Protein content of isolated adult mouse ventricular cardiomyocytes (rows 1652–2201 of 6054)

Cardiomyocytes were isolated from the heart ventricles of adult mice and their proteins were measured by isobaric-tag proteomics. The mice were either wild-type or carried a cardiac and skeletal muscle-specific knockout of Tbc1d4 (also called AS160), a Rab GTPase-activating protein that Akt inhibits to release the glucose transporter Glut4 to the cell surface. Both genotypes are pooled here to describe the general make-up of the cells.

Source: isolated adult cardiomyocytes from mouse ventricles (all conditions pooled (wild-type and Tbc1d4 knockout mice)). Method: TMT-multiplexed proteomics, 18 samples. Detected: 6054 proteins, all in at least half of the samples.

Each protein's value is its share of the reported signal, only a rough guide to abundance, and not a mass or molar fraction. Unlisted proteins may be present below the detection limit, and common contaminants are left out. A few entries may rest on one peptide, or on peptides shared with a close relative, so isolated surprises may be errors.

Dnajb5: 65 ppm; C3: 65 ppm; Pars2: 65 ppm; Snap23: 65 ppm; Nasp: 65 ppm; Sms: 65 ppm; Nubpl: 65 ppm; Mtus2: 65 ppm; Akr1b8: 65 ppm; Rab11fip5: 65 ppm; Pcyt2: 65 ppm; Arl2: 65 ppm; Chchd4: 65 ppm; Ube2m: 65 ppm; Tigar: 65 ppm; Mocs1: 64 ppm; Prkab1: 64 ppm; Etfrf1: 64 ppm; Fscn1: 64 ppm; Sync: 64 ppm; Nt5c3b: 64 ppm; Cbx3: 64 ppm; Atxn10: 64 ppm; Tmx4: 64 ppm; Hgs: 64 ppm; Adcy6: 64 ppm; Ddx17: 64 ppm; Sgcg: 64 ppm; Vps33b: 64 ppm.
Wdr5: 64 ppm; Mrpl43: 64 ppm; Dnaja1: 64 ppm; Acot11: 64 ppm; Cd47: 64 ppm; Mavs: 63 ppm; Cops7a: 63 ppm; Txndc17: 63 ppm; Mcu: 63 ppm; Abat: 63 ppm; Ccdc124: 63 ppm; Gclm: 63 ppm; Nudt13: 63 ppm; Exoc8: 63 ppm; Guk1: 63 ppm; Kif13a: 63 ppm; Lamtor2: 63 ppm; Smchd1: 63 ppm; Snw1: 63 ppm; Rheb: 63 ppm; Crk: 63 ppm; Eloc: 63 ppm; Atpaf2: 63 ppm; Nt5c1a: 62 ppm; Mul1: 62 ppm; Vps26a: 62 ppm; Dhrs11: 62 ppm; Ppp3ca: 62 ppm; Fam185a: 62 ppm.
Pisd: 62 ppm; Dusp3: 62 ppm; Fam136a: 62 ppm; Ldah: 62 ppm; Pecr: 62 ppm; Hebp1: 62 ppm; Ap1g1: 62 ppm; Fam210a: 62 ppm; Efhd2: 62 ppm; Pdxk: 62 ppm; Mpp7: 62 ppm; Atl2: 62 ppm; Rsl1d1: 62 ppm; Atp6v0a1: 62 ppm; Usp10: 62 ppm; Dhdh: 62 ppm; Psmd14: 61 ppm; Hbs1l: 61 ppm; Aldob: 61 ppm; Phkb: 61 ppm; Tpm3: 61 ppm; Lamp1: 61 ppm; Ano10: 61 ppm; Oxa1l: 61 ppm; Ywhab: 61 ppm; Trim54: 61 ppm; Mrpl40: 61 ppm; Ppp1r12c: 61 ppm; Purb: 61 ppm.
Nek7: 61 ppm; Gps1: 61 ppm; Ppm1f: 61 ppm; Prkag1: 61 ppm; Atp6v1e1: 61 ppm; Sf3b1: 61 ppm; Elavl1: 61 ppm; Mcam: 60 ppm; Nup98: 60 ppm; Mtor: 60 ppm; Cstf1: 60 ppm; Zc3h15: 60 ppm; RtcA: 60 ppm; Erp44: 60 ppm; Wbp2: 60 ppm; Arpp19: 60 ppm; Ppp1r13l: 60 ppm; Mrpl27: 60 ppm; Usp24: 60 ppm; Pcm1: 60 ppm; Hnrnpul1: 59 ppm; Snrpd2: 59 ppm; Ucp3: 59 ppm; Snrnp70: 59 ppm; Mrpl45: 59 ppm; Plod1: 59 ppm; Snrpa: 59 ppm; Plcd1: 59 ppm; Ppm1g: 59 ppm.
Cab39: 59 ppm; Ywhaq: 59 ppm; Stub1: 59 ppm; Atp6v1c1: 58 ppm; Hprt1: 58 ppm; Setd3: 58 ppm; Ptpa: 58 ppm; Denr: 58 ppm; Cox16: 58 ppm; Hmgb2: 58 ppm; Pcna: 58 ppm; Dbnl: 58 ppm; Ubac1: 58 ppm; Stxbp3: 58 ppm; Uchl5: 58 ppm; Smtn: 58 ppm; Tmod4: 58 ppm; Gadd45gip1: 58 ppm; Gbp2: 58 ppm; Rabggta: 58 ppm; Ecsit: 58 ppm; Api5: 58 ppm; Mtg1: 57 ppm; Rbm24: 57 ppm; Vps45: 57 ppm; Armc10: 57 ppm; Blvrb: 57 ppm; Naprt: 57 ppm; Rprd1b: 57 ppm.
Cyrib: 57 ppm; Wipi1: 57 ppm; Cpq: 57 ppm; Usp13: 57 ppm; Prrc2c: 57 ppm; Rab5b: 57 ppm; Mydgf: 57 ppm; Dhx15: 57 ppm; Rbm20: 57 ppm; Akt1: 57 ppm; Sdhaf4: 57 ppm; Uqcc3: 57 ppm; Mff: 57 ppm; Sf3b3: 57 ppm; H1-4: 57 ppm; Ptbp1: 57 ppm; Prmt5: 57 ppm; Bag5: 57 ppm; Mtpap: 56 ppm; Xpnpep3: 56 ppm; Thnsl1: 56 ppm; Csnk1a1: 56 ppm; Psmb3: 56 ppm; Mrpl33: 56 ppm; Abcc1: 56 ppm; Maip1: 56 ppm; Ldhd: 56 ppm; Stoml2: 56 ppm; Pts: 56 ppm.
Dennd4c: 56 ppm; Osbpl1a: 56 ppm; Pspc1: 56 ppm; Sec16a: 56 ppm; Nif3l1: 56 ppm; Pkn1: 56 ppm; Rab6a: 56 ppm; Drg1: 56 ppm; Sar1b: 56 ppm; Nudt4: 55 ppm; Capn7: 55 ppm; Crkl: 55 ppm; Alpk2: 55 ppm; Actl6a: 55 ppm; Dtd1: 55 ppm; Mrps28: 55 ppm; Atxn2l: 55 ppm; Edc4: 55 ppm; Naa50: 55 ppm; Ppt1: 55 ppm; Nufip2: 55 ppm; Dnajc3: 55 ppm; Dgke: 55 ppm; Cltb: 55 ppm; Utp20: 55 ppm; Snrpa1: 55 ppm; Nudt2: 55 ppm; Psmb7: 54 ppm; Ncln: 54 ppm.
Mri1: 54 ppm; Inpp1: 54 ppm; Lrrc39: 54 ppm; Ppp6r3: 54 ppm; Phka1: 54 ppm; Agps: 54 ppm; Rac1: 54 ppm; Ap3m1: 54 ppm; Mto1: 54 ppm; Actr10: 54 ppm; Arpc4: 54 ppm; Mtpn: 54 ppm; Bzw1: 54 ppm; Surf1: 54 ppm; Gsk3b: 54 ppm; Rftn1: 54 ppm; Ttc7b: 54 ppm; Mrps34: 54 ppm; Tbca: 54 ppm; Hnrnph2: 53 ppm; Tubb1: 53 ppm; Nop58: 53 ppm; Epb41l2: 53 ppm; Mtif3: 53 ppm; Hectd3: 53 ppm; Mapk1: 53 ppm; Golga5: 53 ppm; Ranbp3: 53 ppm; Cdc42bpb: 53 ppm.
Rab9a: 53 ppm; Clu: 53 ppm; Usp7: 53 ppm; Bola1: 53 ppm; Arfgef2: 53 ppm; Tmx1: 53 ppm; Arfip1: 53 ppm; Rpl37: 53 ppm; Dcakd: 53 ppm; Mical3: 53 ppm; Acsl6: 53 ppm; Dnajb6: 53 ppm; Pacs1: 53 ppm; Hnrnph1: 52 ppm; Serac1: 52 ppm; Supt16h: 52 ppm; Hbb-b1: 52 ppm; Pnn: 52 ppm; Mrpl49: 52 ppm; Fkbp8: 52 ppm; Uqcc2: 52 ppm; Mcts1: 52 ppm; Arfgap1: 52 ppm; Bnip1: 52 ppm; Rabgap1: 52 ppm; Pcyt1a: 52 ppm; Golga2: 52 ppm; Gcat: 52 ppm; Add3: 52 ppm.
Trip12: 51 ppm; Cdc5l: 51 ppm; Mat2b: 51 ppm; Ptpn23: 51 ppm; Kpna3: 51 ppm; Cpped1: 51 ppm; Nans: 51 ppm; Myl7: 51 ppm; Tpm2: 51 ppm; Ccar2: 51 ppm; Sdhaf2: 51 ppm; Akr1e2: 51 ppm; Lancl2: 51 ppm; Rab3gap1: 51 ppm; Zpr1: 51 ppm; Fbp2: 51 ppm; Agpat2: 51 ppm; Uba6: 51 ppm; Srsf10: 51 ppm; Mrps21: 51 ppm; Rab5a: 51 ppm; Abhd10: 51 ppm; Diablo: 51 ppm; Klc2: 51 ppm; Tpp1: 51 ppm; Relch: 51 ppm; Polr2b: 50 ppm; Ipo7: 50 ppm; Vezt: 50 ppm.
Pgm2: 50 ppm; Rap1b: 50 ppm; Srrt: 50 ppm; Fyttd1: 50 ppm; Usp28: 50 ppm; Tcof1: 50 ppm; Nsun2: 50 ppm; Spart: 50 ppm; Cdnf: 50 ppm; Mrpl23: 50 ppm; Tm9sf2: 50 ppm; Mtnd4: 50 ppm; Actb: 50 ppm; Pdcd10: 50 ppm; Atp6v1b2: 50 ppm; Mgst1: 50 ppm; Srrm2: 50 ppm; Carnmt1: 49 ppm; Rbbp9: 49 ppm; Ndrg1: 49 ppm; Lpin1: 49 ppm; Lyrm9: 49 ppm; Mtus1: 49 ppm; Fbl: 49 ppm; Tprkb: 49 ppm; Map3k20: 49 ppm; Tnpo1: 49 ppm; Coa3: 49 ppm; Echdc1: 49 ppm.
Phykpl: 49 ppm; Mapk8ip3: 49 ppm; Rpl27: 49 ppm; Wnk1: 49 ppm; Lrrc57: 49 ppm; Fasn: 49 ppm; Acp1: 49 ppm; Cds2: 49 ppm; Mtarc2: 49 ppm; Mtx1: 49 ppm; Mrpl51: 49 ppm; Lbr: 49 ppm; Ndufaf7: 49 ppm; Skic3: 49 ppm; Mrpl30: 48 ppm; Pnpo: 48 ppm; Acot1: 48 ppm; Rbm25: 48 ppm; Adh1: 48 ppm; Smarcc2: 48 ppm; Pter: 48 ppm; Chid1: 48 ppm; Chmp1b1: 48 ppm; Picalm: 48 ppm; Txnip: 48 ppm; Pdxdc1: 48 ppm; Cars1: 48 ppm; Pdcd6: 48 ppm; Acy3: 48 ppm.
Rhot1: 48 ppm; Nenf: 48 ppm; U2af2: 48 ppm; Atp5mj: 48 ppm; Rasip1: 48 ppm; Vps4a: 48 ppm; Rab5c: 48 ppm; Fah: 47 ppm; Hdhd5: 47 ppm; Ubxn6: 47 ppm; Camk2g: 47 ppm; Mta2: 47 ppm; Eri3: 47 ppm; Ccdc127: 47 ppm; Atp5mc2: 47 ppm; Cyb5b: 47 ppm; Rps14: 47 ppm; Ppp6c: 47 ppm; Pet100: 47 ppm; Lactb2: 47 ppm; Ghitm: 47 ppm; Ndufaf3: 47 ppm; Ufd1: 47 ppm; Smarce1: 47 ppm; Pea15: 47 ppm; Eif2b4: 47 ppm; Syap1: 47 ppm; Prpf40a: 47 ppm; Snu13: 47 ppm.
Dcaf8: 47 ppm; Chchd6: 47 ppm; Nme1: 47 ppm; Fam234a: 47 ppm; Abhd18: 47 ppm; Celf1: 47 ppm; Coro7: 47 ppm; Uqcr11: 46 ppm; Sf1: 46 ppm; Cxadr: 46 ppm; Arl6ip5: 46 ppm; Ddah1: 46 ppm; Map2k3: 46 ppm; Them4: 46 ppm; Cpne3: 46 ppm; Rab24: 46 ppm; Rmdn3: 46 ppm; Srsf2: 46 ppm; Magoh: 46 ppm; Timm21: 46 ppm; Gaa: 46 ppm; Ado: 46 ppm; Ptma: 46 ppm; Srpk2: 46 ppm; Samhd1: 46 ppm; Brox: 46 ppm; E0CYV9: 46 ppm; Nes: 46 ppm; Homer2: 46 ppm.
Kcnj11: 46 ppm; Lrrfip2: 46 ppm; Uqcc4: 46 ppm; Clint1: 46 ppm; Ensa: 46 ppm; Pam: 45 ppm; Lsmem1: 45 ppm; Ggct: 45 ppm; Stk38: 45 ppm; Aoc3: 45 ppm; Chmp2a: 45 ppm; Ilf2: 45 ppm; Mapk12: 45 ppm; Kpna1: 45 ppm; Msrb1: 45 ppm; Emc10: 45 ppm; Rufy3: 45 ppm; Snap29: 45 ppm; G3bp2: 45 ppm; Otud6b: 45 ppm; Usp2: 45 ppm; Ptbp2: 45 ppm; Dnajb11: 45 ppm; Sdhaf3: 44 ppm; Larp4: 44 ppm; Prmt1: 44 ppm; Ralgapa2: 44 ppm; Fkbp2: 44 ppm; Rexo2: 44 ppm.
Pcnp: 44 ppm; Ubap2: 44 ppm; Arhgef6: 44 ppm; Pi4k2a: 44 ppm; Tom1: 44 ppm; Snx1: 44 ppm; Nck1: 44 ppm; Phyhd1: 44 ppm; Dut: 44 ppm; Nit1: 44 ppm; Vps25: 44 ppm; Ccpg1: 44 ppm; Tstd3: 44 ppm; Arpc3: 44 ppm; Galm: 43 ppm; Stau1: 43 ppm; Syne2: 43 ppm; Nudt12: 43 ppm; Kif21a: 43 ppm; Gpt2: 43 ppm; Smpd2: 43 ppm; Asb2: 43 ppm; Uba5: 43 ppm; Abraxas2: 43 ppm; Comtd1: 43 ppm; Apex1: 43 ppm; Mrpl35: 43 ppm; Gapvd1: 43 ppm; Fkbp7: 43 ppm.
Prpf6: 43 ppm; Pitpnb: 43 ppm; Osbpl9: 43 ppm; Lpgat1: 43 ppm; Ewsr1: 43 ppm; Cnn3: 43 ppm; Safb: 43 ppm; Mrpl24: 43 ppm; Mgll: 43 ppm; Hnmt: 43 ppm; Dhx29: 43 ppm; Use1: 43 ppm; Tcerg1: 43 ppm; Mkrn2: 42 ppm; Manba: 42 ppm; Ankrd17: 42 ppm; Msrb3: 42 ppm; Sart3: 42 ppm; Snx27: 42 ppm; Celf2: 42 ppm; Atp6v0d1: 42 ppm; Sri: 42 ppm; Nub1: 42 ppm; Itga5: 42 ppm; Mrpl54: 42 ppm; Rala: 42 ppm; Diaph1: 42 ppm; Tatdn1: 42 ppm; Lasp1: 42 ppm.
Mdp1: 42 ppm; Ssrp1: 42 ppm; Irgm1: 42 ppm; Hscb: 42 ppm; Ccar1: 42 ppm; Nucks1: 42 ppm; Itgb1bp2: 42 ppm; Nup133: 42 ppm; Apoa1: 42 ppm; Cnn2: 42 ppm; Insr: 42 ppm; Arfgap2: 42 ppm; Tspan7: 42 ppm; Tnnt1: 42 ppm; Pdpk1: 41 ppm; Alkbh3: 41 ppm; Pctp: 41 ppm; Uba2: 41 ppm; Trappc11: 41 ppm; Ube2o: 41 ppm; Chmp2b: 41 ppm; Sf3a3: 41 ppm; Snrpb: 41 ppm; Dkc1: 41 ppm; Anks1a: 41 ppm; Fmc1: 41 ppm; Arpin: 41 ppm; Mrpl58: 41 ppm; Maoa: 41 ppm.
Bclaf1: 41 ppm; Ptcd2: 41 ppm; Tkfc: 41 ppm; Tbc1d9b: 41 ppm; Ttc19: 41 ppm; Klhl40: 41 ppm; Txndc5: 41 ppm; Arhgef12: 41 ppm; Dmxl2: 41 ppm; Eif2b2: 41 ppm; Mrpl55: 41 ppm; Coq4: 41 ppm; Rap1a: 41 ppm; Nme3: 41 ppm; Mrps18a: 41 ppm; Rhoc: 40 ppm; Aimp2: 40 ppm; Ppox: 40 ppm; Arih2: 40 ppm; Fam120c: 40 ppm; Wdr48: 40 ppm; Fdps: 40 ppm; Macroh2a2: 40 ppm; Polr2a: 40 ppm; Vps37c: 40 ppm; Ppil1: 40 ppm; Nudt3: 40 ppm; Ndufaf6: 40 ppm.